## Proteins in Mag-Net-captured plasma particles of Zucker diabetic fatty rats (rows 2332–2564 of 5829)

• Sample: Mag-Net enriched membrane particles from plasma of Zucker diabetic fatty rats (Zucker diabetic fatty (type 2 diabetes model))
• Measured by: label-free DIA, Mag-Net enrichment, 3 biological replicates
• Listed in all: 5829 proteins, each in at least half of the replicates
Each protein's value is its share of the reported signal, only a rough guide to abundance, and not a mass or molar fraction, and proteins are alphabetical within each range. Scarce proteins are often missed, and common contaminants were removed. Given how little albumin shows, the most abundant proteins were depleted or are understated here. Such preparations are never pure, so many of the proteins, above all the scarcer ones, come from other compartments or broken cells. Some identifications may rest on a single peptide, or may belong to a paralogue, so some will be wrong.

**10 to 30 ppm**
• 60S ribosomal protein L28 (AABR07016623.1) [D3ZEI0]
• Ig-like domain-containing protein (AABR07060980.1) [A0A0G2K1F0]
• Alcohol dehydrogenase class-3 (Adh5) [P12711]: known location: cytoplasm
• Adipose-secreted signaling protein (Adissp) [Q4KM45]: known location: secreted
• Adenylosuccinate synthetase isozyme 2 (Adss) [D4AEP0]
• Acylglycerol kinase, mitochondrial (Agk) [D3Z9L0]
• 1-acyl-sn-glycerol-3-phosphate acyltransferase (Agpat1) [F7EQT9]
• Activator of Hsp90 ATPase activity 1 (Ahsa1) [B0BN63]
• Aldo-keto reductase family 1 member B1 (Akr1b1) [P07943]: known location: cytoplasm
• Anoctamin (Ano8) [A0A8I6GCQ3]
• Annexin A4 (Anxa4) [P55260]: known location: zymogen granule membrane
• Rho GTPase activating protein 23 (Arhgap23) [F1M2D4]
• Outer mitochondrial transmembrane helix translocase (Atad1) [Q505J9]: known location: mitochondrion and peroxisome
• Endoplasmic reticulum transmembrane helix translocase (Atp13a1) [G3V7I3]
• Sodium/potassium-transporting ATPase subunit beta-1 (Atp1b1) [P07340]: known location: cell membrane and apical cell membrane
• V-type proton ATPase 16 kDa proteolipid subunit c (Atp6v0c) [P63081]: known location: cytoplasmic vesicle and clathrin-coated vesicle membrane
• Ataxin 2-like (Atxn2l) [A0A0G2JYE0]
• Hexosyltransferase (B3gnt2) [D3ZEF9]
• BCL2-antagonist/killer 1 (Bak1) [F7EQF3]
• Mitochondrial chaperone BCS1 (Bcs1l) [Q5XIM0]
• Complement C1q subcomponent subunit B (C1qb) [P31721]: known location: secreted and cell surface
• Calcium binding protein 39-like (Cab39l) [Q5XIJ7]
• Calcium/calmodulin-dependent protein kinase type 1 (Camk1) [Q63450]: known location: cytoplasm and nucleus
• Coiled-coil domain containing 191 (Ccdc191) [A0A0G2JUG8]
• Coiled-coil domain-containing protein 43 (Ccdc43) [Q5BK07]
• CCM2 scaffold protein (Ccm2) [A0A8I5ZT10]
• CCN family member 1 (Ccn1) [Q9ES72]: known location: secreted
• Cell surface glycoprotein CD200 receptor 1 (Cd200r1) [Q9ES58]: known location: cell membrane
• CD63 antigen (Cd63) [P28648]: known location: cell membrane and lysosome
• CDC16 cell division cycle 16 homolog (S. cerevisiae) (Cdc16) [Q4V884]
• Protein CDV3 homolog (Cdv3) [Q5XIM5]: known location: cytoplasm
• Centrosomal protein 135 (Cep135) [D3ZI35]
• Pyrethroid hydrolase Ces2a (Ces2a) [Q8K3R0]: known location: microsome
• Complement factor H-related 1 (Cfhr1) [F7ESI5]
• Complement factor properdin (Cfp) [B0BNN4]
• Cell adhesion molecule L1-like (Chl1) [M0RC17]
• Carbohydrate sulfotransferase 3 (Chst3) [Q9QZL2]: known location: Golgi
• Cytoplasmic linker associated protein 1 (Clasp1) [F1LNQ9]
• Cytochrome c oxidase assembly factor 7 (Coa7) [D4AC65]
• Conserved oligomeric Golgi complex subunit 6 (Cog6) [Q68FP9]: known location: Golgi
• Copine 2 (Cpne2) [F1M1L9]
• Carboxypeptidase Q (Cpq) [Q6IRK9]: known location: endoplasmic reticulum and Golgi
• Casein kinase I isoform gamma-3 (Csnk1g3) [Q62763]: known location: cytoplasm
• Cathepsin B (Ctsb) [P00787]: known location: lysosome and melanosome
• Cullin 2 (Cul2) [A0A8I6G8I6]
• C-X-C motif chemokine 5 (Cxcl5) [P97885]: known location: secreted
• RNA helicase (Ddx19b) [A0A8I6GAE6]
• Disco-interacting protein 2 homolog B (Dip2b) [A0A0G2JY22]
• Deoxyribonuclease-2-alpha (Dnase2) [Q9QZK8]: known location: lysosome
• Enhancer of mRNA-decapping protein 4 (Edc4) [Q3ZAV8]: known location: cytoplasm and p-body
• Elongation factor like GTPase 1 (Efl1) [D3ZXJ5]
• Translation initiation factor eIF2B subunit delta (Eif2b4) [Q63186]: known location: cytoplasm and cytosol
• Eukaryotic translation initiation factor 2 subunit 3, Y-linked (Eif2s3y) [C9WPN6]
• Eukaryotic translation initiation factor 4 gamma, 3 (Eif4g3) [A0A8I6AMY8]
• Elongin-C (Eloc) [P83941]: known location: nucleus
• Elongator complex protein 1 (Elp1) [Q8VHU4]: known location: cytoplasm and nucleus
• ER membrane protein complex subunit 4 (Emc4) [D4A0W1]
• Ig-like domain-containing protein (ENSRNOG00000068381) [A0A8I6A7L1]
• Proteasome subunit beta type-3 (ENSRNOG00000070269) [A0A8I5ZRG0]
• Perilipin (ENSRNOG00000070329) [A0A8I5ZWT7]
• Ig-like domain-containing protein (ENSRNOG00000070891) [A0A8I6A9Q7]
• Epidermal growth factor receptor pathway substrate 15-like 1 (Eps15l1) [D3ZJR1]
• ERO1-like protein alpha (Ero1a) [Q8R4A1]: known location: endoplasmic reticulum and Golgi
• Exocyst complex component 6 (Exoc6) [O54923]: known location: cytoplasm and perinuclear region
• Exocyst complex component 7 (Exoc7) [O54922]: known location: cytoplasm and cytosol
• Family with sequence similarity 177, member A1 (Fam177a1) [A0A8I5Y661]
• Phenylalanine--tRNA ligase alpha subunit (Farsa) [Q505J8]: known location: cytoplasm
• Fibrillin 2 (Fbn2) [F1M5Q4]
• Fibrinogen-like protein 1 (Fgl1) [Q5M8C6]: known location: secreted
• peptidylprolyl isomerase (Fkbp11) [G3V7V5]
• Uncharacterized protein C6orf47 homolog (G4) [Q6MG51]
• Gamma-aminobutyric acid receptor-associated protein-like 2 (Gabarapl2) [P60522]: known location: cytoplasmic vesicle and autophagosome
• Glutamine amidotransferase like class 1 domain containing 1 (Gatd1) [M0R4Z8]
• Geranylgeranyl pyrophosphate synthase (Ggps1) [Q6F596]: known location: cytoplasm and perinuclear region
• PDZ domain-containing protein GIPC1 (Gipc1) [Q9Z254]: known location: cytoplasm and membrane
• ARF GTPase-activating protein GIT2 (Git2) [Q66H91]
• GDP-mannose 4,6-dehydratase (Gmds) [Q3MHS7]
• GDP-mannose pyrophosphorylase B (Gmppb) [D4A746]
• N-acetylglucosamine-1-phosphate transferase subunit gamma (Gnptg) [B0BNH1]
• N-acetylglucosamine-6-sulfatase (Gns) [Q32KJ5]
• Golgi SNAP receptor complex member 1 (Gosr1) [Q62931]: known location: Golgi
• Glypican 4 (Gpc4) [Q642B0]
• Glycerol-3-phosphate dehydrogenase (Gpd1l1) [D3ZAP9]
• Growth factor receptor-bound protein 10 (Grb10) [P0CE43]: known location: cytoplasm
• GRIP1-associated protein 1 (Gripap1) [Q9JHZ4]: known location: early endosome membrane and recycling endosome membrane
• Glutathione S-transferase alpha-3 (Gsta3) [P04904]: known location: cytoplasm
• Glutathione S-transferase kappa 1 (Gstk1) [P24473]: known location: mitochondrion
• Probable E3 ubiquitin-protein ligase HERC4 (Herc4) [Q5PQN1]: known location: cytoplasm and cytosol
• Hemicentin 2 (Hmcn2) [A0A8I5ZQ55]
• BLOC-2 complex member HPS6 (Hps6) [Q7M733]: known location: microsome membrane and cytoplasm
• Iron-sulfur cluster assembly factor IBA57 (Iba57) [D4ADG2]
• Insulin-degrading enzyme (Ide) [P35559]: known location: cytoplasm and cytosol
• Interferon, alpha-inducible protein 27 (Ifi27) [A0A8I5ZTN9]
• Intraflagellar transport protein 172 homolog (Ift172) [Q9JKU3]: known location: cell projection and cilium
• Insulin-like growth factor-binding protein 5 (Igfbp5) [P24594]: known location: secreted and cytoplasm
• Ig-like domain-containing protein (Igh-6-ps1) [F1LWD1]
• Inositol 1,4,5-trisphosphate-gated calcium channel ITPR2 (Itpr2) [P29995]: known location: endoplasmic reticulum and cytoplasmic vesicle
• ITPR interacting domain containing 2 (Itprid2) [D3ZLC3]
• Intersectin-1 (Itsn1) [Q9WVE9]: known location: endomembrane system and synapse
• Voltage-gated potassium channel subunit beta-2 (Kcnab2) [P62483]: known location: cytoplasm and membrane
• Kinesin family member 21A (Kif21a) [D3ZCG2]
• Kinesin-like protein (Kif3a) [F1LQZ3]
• Laminin subunit beta-2 (Lamb2) [P15800]: known location: secreted and extracellular space
• La ribonucleoprotein 1, translational regulator (Larp1) [A0A8I6GJC3]
• Delta(14)-sterol reductase LBR (Lbr) [O08984]: known location: nucleus and cytoplasm
• 60S ribosomal protein L36 (LOC100360439) [D3ZZ95]
• Lysyl oxidase homolog (Loxl1) [Q5FWS5]
• Volume-regulated anion channel subunit LRRC8A (Lrrc8a) [Q4V8I7]: known location: cell membrane and lysosome
• U6 snRNA-associated Sm-like protein LSm4 (Lsm4) [D4A2C6]
• Mesencephalic astrocyte-derived neurotrophic factor (Manf) [P0C5H9]: known location: secreted and endoplasmic reticulum
• Mitogen-activated protein kinase kinase kinase kinase 1 (Map4k1) [D3Z8I4]
• Methionine adenosyltransferase 2 subunit beta (Mat2b) [Q5U2R0]
• Cell surface glycoprotein MUC18 (Mcam) [Q9EPF2]: known location: cell membrane and perikaryon
• Guanine nucleotide exchange factor DBS (Mcf2l) [Q63406]: known location: cytoplasm and cell membrane
• Methyltransferase like 7A (Mettl7a) [Q3KRE2]
• Major facilitator superfamily domain containing 1 (Mfsd1) [D3ZV75]
• MICOS complex subunit Mic10 (Micos10) [B2RYW8]: known location: mitochondrion
• MMS19 nucleotide excision repair protein (Mms19) [M0R6T4]
• Motile sperm domain containing 2 (Mospd2) [A0A0G2K8D1]
• NADH-ubiquinone oxidoreductase chain 1 (Mt-nd1) [P03889]: known location: mitochondrion
• Myotubularin (Mtm1) [Q6AXQ4]: known location: cytoplasm and cell membrane
• Myotubularin related protein 14 (Mtmr14) [D3ZMA2]
• N-terminal amino-acid N(alpha)-acetyltransferase NatA (Naa10) [A0A8I6A9B2]
• N-acetyl-alpha-glucosaminidase (Naglu) [D3ZZL3]
• Neuron navigator 1 (Nav1) [D4A5I4]
• NADH dehydrogenase [ubiquinone] iron-sulfur protein 8, mitochondrial (Ndufs8) [A0A8I6AL00]
• Nuclear factor of activated T-cells 1 (Nfatc1) [D3ZE20]
• Peptide-N(4)-(N-acetyl-beta-glucosaminyl)asparagine amidase (Ngly1) [Q5XI55]: known location: cytoplasm
• Omega-amidase NIT2 (Nit2) [Q497B0]: known location: cytoplasm
• Glycylpeptide N-tetradecanoyltransferase 1 (Nmt1) [Q8K1Q0]: known location: cytoplasm and cytosol
• Neurogenic locus notch homolog protein 2 (Notch2) [Q9QW30]: known location: cell membrane and nucleus
• Nuclear protein localization protein 4 homolog (Nploc4) [Q9ES54]: known location: cytoplasm and cytosol
• Neurogranin (Nrgn) [Q04940]: known location: cytoplasm and synapse
• 5', 3'-nucleotidase, cytosolic (Nt5c) [D3ZWR1]
• Opioid growth factor receptor-like protein 1 (Ogfrl1) [Q4KLH3]
• Obg-like ATPase 1 (Ola1) [A0JPJ7]: known location: cytoplasm and nucleus
• ubiquitinyl hydrolase 1 (Otud4) [F1M7Q7]
• Protein PAT1 homolog 1 (Patl1) [B5DF93]: known location: cytoplasm and p-body
• Propionyl-CoA carboxylase beta chain, mitochondrial (Pccb) [P07633]: known location: mitochondrion
• Phosducin-like protein (Pdcl) [Q63737]: known location: cell projection and cilium
• Platelet-derived growth factor receptor beta (Pdgfrb) [Q05030]: known location: cell membrane and cytoplasmic vesicle
• Dihydrolipoamide acetyltransferase component of pyruvate dehydrogenase complex (Pdhx) [A0A0G2JZH8]
• Protein disulfide-isomerase A5 (Pdia5) [Q5I0H9]: known location: endoplasmic reticulum
• Pseudopodium-enriched atypical kinase 1 (Peak1) [D4A563]
• Xaa-Pro dipeptidase (Pepd) [Q5I0D7]
• Peroxisomal biogenesis factor 19 (Pex19) [Q9QYU1]: known location: cytoplasm and peroxisome
• GPI-N-acetylgalactosamine transferase PGAP4 (Pgap4) [Q5EB73]: known location: Golgi
• Glucosaminyl-phosphatidylinositol-acyltransferase PIGW (Pigw) [Q7TSN4]: known location: endoplasmic reticulum
• Phosphatidylinositol 4,5-bisphosphate 3-kinase catalytic subunit beta isoform (Pik3cb) [Q9Z1L0]: known location: cytoplasm and nucleus
• Phosphoinositide 3-kinase regulatory subunit 4 (Pik3r4) [P0C0R5]: known location: late endosome and cytoplasmic vesicle
• Phospholipase A-2-activating protein (Plaa) [P54319]: known location: nucleus and cytoplasm
• Mitochondrial-processing peptidase subunit alpha (Pmpca) [P20069]: known location: mitochondrion
• Mitochondrial-processing peptidase subunit beta (Pmpcb) [Q03346]: known location: mitochondrion
• Protein phosphatase 1A (Ppm1a) [P20650]: known location: nucleus and cytoplasm
• Neurabin-2 (Ppp1r9b) [O35274]: known location: cytoplasm and cytoskeleton
• Protein phosphatase 6, regulatory subunit 2 (Ppp6r2) [A0A0G2JV49]
• Guanine nucleotide-exchange factor SEC12 (Preb) [Q9WTV0]: known location: endoplasmic reticulum and nucleus
• 5'-AMP-activated protein kinase subunit beta-1 (Prkab1) [P80386]
• Prominin 1 (Prom1) [A0A0G2JWD0]
• Presenilin-1 (Psen1) [P97887]: known location: endoplasmic reticulum and Golgi
• Pentatricopeptide repeat domain 3 (Ptcd3) [A0A8I6ANU2]
• Prothymosin alpha (Ptma) [P06302]: known location: nucleus
• Sulfhydryl oxidase 1 (Qsox1) [Q6IUU3]: known location: Golgi and secreted
• Rab11 family-interacting protein 1 (Rab11fip1) [Q3B7T9]: known location: recycling endosome and cytoplasmic vesicle
• mRNA export factor (Rae1) [Q3SWS8]: known location: cytoplasm and nucleus
• RAS guanyl releasing protein 3 (Rasgrp3) [A0A0G2KAU4]
• RBMY (Rbmy1j) [W8CC80]
• Reticulophagy regulator 1 (Retreg1) [Q5FVM3]: known location: Golgi and endoplasmic reticulum
• Fam134c protein (Retreg3) [B2GV94]
• Regulator of G-protein signaling 14 (Rgs14) [O08773]: known location: nucleus and pml body
• Ring finger protein 11-like 1 (Rnf11) [A0A0G2JZP9]
• Large ribosomal subunit protein uL5 (Rpl11) [P62914]: known location: nucleus and nucleolus
• Large ribosomal subunit protein uL18 (Rpl5) [P09895]: known location: cytoplasm and nucleus
• Small ribosomal subunit protein uS17 (Rps11) [P62282]: known location: cytoplasm and nucleus
• Small ribosomal subunit protein eS27 (Rps27) [Q71TY3]: known location: cytoplasm and nucleus
• Ribosomal protein S6 kinase beta-1 (Rps6kb1) [P67999]: known location: cytoplasm and synapse
• Small ribosomal subunit protein eS7 (Rps7) [P62083]: known location: cytoplasm and cytoskeleton
• Ras-related GTP-binding protein (Rragc) [Q0D2L6]
• RUN and FYVE domain containing 1 (Rufy1) [F1LR42]
• Sterile alpha motif domain-containing protein 9-like (Samd9l1) [A0A0G2JVT8]
• Retinoid-inducible serine carboxypeptidase (Scpep1) [Q920A6]: known location: secreted
• SEC14-like protein 2 (Sec14l2) [Q99MS0]: known location: cytoplasm and nucleus
• Protein sel-1 homolog 1 (Sel1l) [Q80Z70]: known location: endoplasmic reticulum
• Actin-histidine N-methyltransferase (Setd3) [G3V6U9]: known location: cytoplasm and nucleus
• Src homology 2 domain containing E (She) [D4A529]
• Src-like-adaptor 2 (Sla2) [D3ZMV1]
• Solute carrier family 35 member B2 (Slc35b2) [F7FLA1]
• Solute carrier family 38 member 10 (Slc38a10) [E9PT23]: known location: membrane
• Zinc transporter SLC39A7 (Slc39a7) [Q6MGB4]: known location: endoplasmic reticulum and Golgi
• Large neutral amino acids transporter small subunit 1 (Slc7a5) [Q63016]: known location: apical cell membrane and cell membrane
• Sorting nexin-15 (Snx15) [Q4V896]: known location: cytoplasm and membrane
• Sorting nexin-3 (Snx3) [Q5U211]: known location: early endosome and cytoplasmic vesicle
• Spastin (Spast) [B2RYN7]: known location: membrane and endoplasmic reticulum
• Sphingosine kinase 2 (Sphk2) [Q6AYB2]
• SLIT-ROBO Rho GTPase-activating protein 2 (Srgap2) [D4A208]: known location: cell membrane and cell projection
• SRSF protein kinase 1 (Srpk1) [Q4KLN3]
• SRSF protein kinase 2 (Srpk2) [B1WBT4]
• Serine and arginine rich splicing factor 7 (Srsf7) [A0A8I6AFZ5]
• Single-stranded DNA-binding protein, mitochondrial (Ssbp1) [P28042]: known location: mitochondrion
• Syntaxin-18 (Stx18) [Q68FW4]: known location: endoplasmic reticulum and Golgi
• Synaptotagmin-1 (Syt1) [P21707]: known location: cytoplasmic vesicle and secretory vesicle membrane
• Serine/threonine-protein kinase TAO1 (Taok1) [O88664]: known location: cytoplasm
• Testis expressed 264 (Tex264) [A0A8I5Y9A0]
• Transmembrane protein 160 (Tmem160) [D3ZZU4]
• Transmembrane protein 41B (Tmem41b) [Q5FVN2]: known location: endoplasmic reticulum and endomembrane system
• Transmembrane protein with metallophosphoesterase domain (Tmppe) [A0A8I6A1H4]
• dolichyl-phosphate-mannose--protein mannosyltransferase (Tmtc3) [D3ZUJ8]
• Thioredoxin-related transmembrane protein 2 (Tmx2) [Q5XIK2]: known location: endoplasmic reticulum and mitochondrion
• Thioredoxin-related transmembrane protein 4 (Tmx4) [G3V912]
• Mitochondrial import receptor subunit TOM40 homolog (Tomm40) [Q75Q40]: known location: mitochondrion
• Tripeptidyl-peptidase 1 (Tpp1) [Q9EQV6]: known location: lysosome and melanosome
• Trafficking protein particle complex subunit 5 (Trappc5) [B0BNE3]
• Trafficking protein particle complex subunit 6B (Trappc6b) [D3ZES2]
• Tripartite motif-containing 5 (Trim5) [A0A0G2K6C7]
• Thyroid hormone receptor interactor 4 (Trip4) [B5DEP5]
• Transient receptor ion channel domain-containing protein (Trpc6) [F7EUD8]
• TSC22 domain family protein 1 (Tsc22d1) [P62501]: known location: cytoplasm and nucleus
• Translin (Tsn) [E9PT79]
• Tetraspanin-2 (Tspan2) [Q9JJW1]: known location: membrane
• Thioredoxin reductase 1, cytoplasmic (Txnrd1) [O89049]: known location: cytoplasm
• Thioredoxin reductase 2, mitochondrial (Txnrd2) [Q9Z0J5]: known location: mitochondrion
• E3 ubiquitin-protein ligase (Ubr2) [A0A8I5YBG5]
• UBX domain-containing protein 1 (Ubxn1) [Q499N6]: known location: cytoplasm
• Cytochrome b-c1 complex subunit 8 (Uqcrq) [Q7TQ16]: known location: mitochondrion
• Ubiquitin carboxyl-terminal hydrolase 10 (Usp10) [Q3KR59]: known location: cytoplasm and nucleus
• Vacuolar protein sorting-associated protein 11 homolog (Vps11) [D3ZTB4]
• Vacuolar protein sorting-associated protein 18 homolog (Vps18) [B5DFJ4]
• VPS39 subunit of HOPS complex (Vps39) [A0A0G2KA50]
• vesicle-fusing ATPase (Vps4b) [A0A8I6GH80]
• WASH complex subunit 2 (Washc2) [Q80X08]: known location: early endosome membrane and cell membrane
• WASH complex subunit 3 (Washc3) [D3ZKX1]
• Exportin 4 (Xpo4) [D3ZQI6]
• 5'-3' exoribonuclease 1 (Xrn1) [D4ABN8]